# Mus musculus Zinc finger and BTB domain-containing protein 48 (Zbtb48)

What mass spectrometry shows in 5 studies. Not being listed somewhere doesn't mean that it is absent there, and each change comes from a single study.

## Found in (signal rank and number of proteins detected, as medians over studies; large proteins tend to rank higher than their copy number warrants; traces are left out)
MH22a cells [#2300 of 6300 (1 study)]
RAW264.7 cells (Mus musculus with Streptococcus suis) [#1800 of 2800 (1 study)]
CD8+ T cells [#3600 of 7700 (1 study)]
embryonic fibroblasts [#6100 of 8800 (1 study)]

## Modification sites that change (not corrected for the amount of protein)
S193 phosphorylation (Q1H9T6): ULK1/ULK2 double knockout mouse embryonic fibroblasts; HBSS starvation (1 h) vs fed DMEM, in ULK1-re-expressing cells: 1.6x higher (n=5)